## Mus musculus Bloc1s3 Biogenesis of lysosome-related organelles complex 1 subunit 3

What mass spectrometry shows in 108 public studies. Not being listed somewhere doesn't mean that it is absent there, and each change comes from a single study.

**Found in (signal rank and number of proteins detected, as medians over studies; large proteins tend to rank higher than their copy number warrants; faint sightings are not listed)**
• cancer-associated fibroblasts — rank 680 of 5500 (1 study)
• mast cells — rank 1900 of 6600 (1 study)
• podocytes — rank 2000 of 7400 (1 study)
• peritoneal macrophages — rank 2300 of 6800 (1 study)
• glomerulus — rank 2600 of 7400 (2 studies, 1500 to 3800)
• NIH-3T3 cells — rank 2800 of 6800 (1 study)
• fetal liver HSPCs — rank 2200 of 3800 (1 study)
• liver-recruited macrophages — rank 2400 of 4600 (1 study)
• MII oocytes — rank 2700 of 5200 (2 studies, 2500 to 2800)
• BV-2 cells — rank 3400 of 8100 (1 study)
• C2C12 myotubes — rank 2900 of 5300 (2 studies, 1300 to 4500)
• late 2-cell embryo — rank 2900 of 5200 (2 studies, 2600 to 3200)
• late 1-cell embryo — rank 2900 of 5200 (2 studies, 2600 to 3300)
• immortalized bone marrow-derived macrophages — rank 3200 of 6300 (1 study)
• calvarial osteoblasts — rank 2900 of 4800 (1 study)
• splenic red pulp macrophages — rank 3300 of 6400 (1 study)
• RAW264.7 cells — rank 3100 of 5500 (2 studies, 2800 to 3400)
• gonadal white adipocytes — rank 3700 of 7600 (1 study)
• cultured microglia — rank 3500 of 7000 (1 study)
• mIMCD3 cells — rank 3100 of 5500 (1 study)
• marginal zone B cells — rank 3000 of 4900 (1 study)
• splenic marginal zone B cells — rank 3000 of 4900 (1 study)
• midbrain — rank 3100 of 5100 (1 study)
• cortical neurons — rank 3600 of 6900 (1 study)
• lung tumor — rank 3300 of 5500 (1 study)
• liver — rank 3600 of 6500 (14 studies, middle half 2500 to 4100)
• small cell lung cancer cells — rank 3400 of 5700 (1 study)
• spinal cord macrophages — rank 4100 of 8400 (1 study)
• lung adenocarcinoma cells — rank 3400 of 5500 (1 study)
• liver sinusoidal endothelial cells — rank 3700 of 6500 (1 study)
• striatum — rank 3300 of 5100 (1 study)
• femur — rank 3700 of 6200 (1 study)
• kidney — rank 3900 of 6800 (7 studies, 3000 to 6000)
• hepatoma cells — rank 4400 of 8600 (1 study)
• bone marrow-derived macrophages — rank 3800 of 6300 (5 studies, 2400 to 4900)
• pelvis — rank 3800 of 6100 (1 study)
• IMG microglial cells — rank 4300 of 7700 (2 studies, 3900 to 4700)
• thymus — rank 4400 of 8000 (1 study)
• embryonic fibroblasts — rank 4500 of 8500 (4 studies, 2900 to 5300)
• forearm bone — rank 4000 of 6400 (1 study)
• distal colon — rank 3900 of 6000 (1 study)
• muscle stem cells — rank 4200 of 6900 (1 study)
• ileum — rank 4000 of 6100 (1 study)
• CD8+ T cells — rank 4300 of 6900 (4 studies, 3900 to 4600)
• BMA3.1A7 cells — rank 3800 of 5500 (1 study)
• fibroblasts — rank 4600 of 7900 (1 study)
• kidney tubules — rank 4000 of 6100 (2 studies, 3900 to 4200)
• microglia — rank 4300 of 6800 (4 studies, 3700 to 6100)
• proximal colon — rank 4000 of 5900 (1 study)
• intestine — rank 4600 of 7800 (2 studies, 3600 to 5600)
• pancreatic cancer cells — rank 4400 of 7100 (1 study)
• spleen — rank 4800 of 8200 (6 studies, 3600 to 6300)
• kidney glomerulus — rank 5000 of 8800 (1 study)
• cerebral cortex — rank 4200 of 6300 (1 study)
• MH22a cells — rank 4200 of 6300 (1 study)
• lung — rank 4300 of 6300 (5 studies, 3100 to 5200)
• hematopoietic progenitor cells — rank 4400 of 6600 (1 study)
• Hepa 1-6 cells — rank 4800 of 7800 (1 study)
• ovary — rank 4800 of 7900 (1 study)
• B16-F10 cells — rank 4600 of 7400 (1 study)
• gonadal adipose tissue — rank 4300 of 6400 (1 study)
• subcutaneous adipose tissue — rank 5100 of 8700 (1 study)
• testis — rank 5100 of 8400 (3 studies, 4500 to 5100)
• visceral adipose tissue — rank 5200 of 8700 (1 study)
• stomach — rank 4900 of 7700 (1 study)
• subcutaneous white adipose tissue — rank 4800 of 7100 (2 studies, 4100 to 5400)
• lung fibroblasts — rank 4800 of 7100 (1 study)
• Th2 cells — rank 4900 of 7100 (1 study)
• brown adipose tissue — rank 5200 of 7900 (1 study)
• glomeruli — rank 5900 of 9700 (1 study)
• brain — rank 6000 of 9200 (2 studies, 5200 to 6700)
• hippocampal neurons — rank 5500 of 8000 (1 study)
• colon — rank 6400 of 9400 (2 studies, 5900 to 6900)

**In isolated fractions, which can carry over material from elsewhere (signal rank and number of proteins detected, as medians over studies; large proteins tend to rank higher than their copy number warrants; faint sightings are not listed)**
• kidney, nuclear extract — rank 1800 of 7200 (1 study)

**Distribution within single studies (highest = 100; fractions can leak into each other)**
• BV-2 cells 100, cultured microglia 83, microglia 16

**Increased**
• diet-induced obesity (high-fat diet) vs normal chow control — brown adipose tissue of adult male C57BL/6J mice — 1.9x (n=6)
• cycloheximide (9 h) vs untreated (9 h) — cultured early preimplantation embryos of mice — 2.6x (n=2)
• medium from Atg7 knockout adipocytes vs medium from wild type adipocytes, both on high-fat diet — medium conditioned for 24 h by gonadal white adipose tissue adipocytes from high-fat-diet-fed mice — 1.7x (n=4)
• heterozygous Chchd10 mutant knock-in vs wild type — heart tissue of mice — 1.7x (n=4)
• LPS (6 h) vs untreated — immortalized mouse macrophages (wild type) — quantified only in WT LPS 6 h (n=3)
• LPS (24 h) vs untreated — immortalized mouse macrophages (wild type) — quantified only in WT LPS 24 h (n=3)
• sepsis-associated acute kidney injury vs sepsis without kidney injury, both 24 h after LPS — kidney of adult male C57BL/6 mice — 2.2x (n=6)
• hepatocyte Tsc1 knockout with RagA GTP vs wild type — livers of adult female mice after 24 h fasting — 1.7x (n=4)
• hepatocyte-specific Atg7 knockout vs control — cytoplasmic fraction of livers from 3-month-old C57BL/6 mice — 3.5x
• hepatocyte Atg7 knockout with p62 S351A vs control — cytoplasmic fraction of livers from 3-month-old C57BL/6 mice — 2.5x
• hepatocyte Atg7 knockout with p62 T352A vs control — cytoplasmic fraction of livers from 3-month-old C57BL/6 mice — 2.2x
• C26 tumour-bearing cachexia vs PBS control, both vehicle-treated — liver of adult male CD2F1 mice — 1.5x (n=4)
• Mov10l1 conditional knockout vs littermate control — testes of adult mice — 2.4x (n=5)

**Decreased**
• anti-CD40 + IL-4 (40 h) vs naive — B cells purified from lymph nodes of adult C57BL/6 mice — 2.2x (n=3)
• anti-IgM + anti-CD40 (40 h) vs naive — B cells purified from lymph nodes of adult C57BL/6 mice — 1.6x (n=3)
• anti-IgM + anti-CD40 + IL-4 (40 h) vs naive — B cells purified from lymph nodes of adult C57BL/6 mice — 1.6x (n=3)
• anti-IgM + IL-4 (40 h) vs naive — B cells purified from lymph nodes of adult C57BL/6 mice — 2.2x (n=3)
• ethanol vs untreated, in wild-type cells — mouse kidney medullary (KM) cells — quantified only in WT untreated (n=3)
• 24 h 2D culture of primary hepatocytes vs whole liver — primary hepatocytes isolated from liver of adult male C57BL/6NTac mice and 2D-cultured vs liver of adult male C57BL/6NTac mice — 4.3x (n=8)
• high-fat diet vs control diet — visceral white adipose tissue of adult male C57BL/6 mice — 1.7x (n=6)

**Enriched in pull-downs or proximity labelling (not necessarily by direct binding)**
• APEX2-CDK3 proximity labeling vs control AAV — biotin-phenol proximity-labeled streptavidin pull-downs from AAV-infected primary mouse cortical neurons — 7.8x (n=3)

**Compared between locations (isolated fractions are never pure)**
• pDC vs cDC1 — Mus musculus — 1.8x higher (n=4)
• pDC vs cDC2 — Mus musculus — 2.2x higher (n=4)

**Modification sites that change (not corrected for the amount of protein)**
• T59 and/or S61 phosphorylation (Q5U5M8): ruxolitinib and EPO vs EPO alone, wild-type JAK2 — mouse Ba/F3 pro-B cells expressing JAK2 — 1.9x higher (n=4)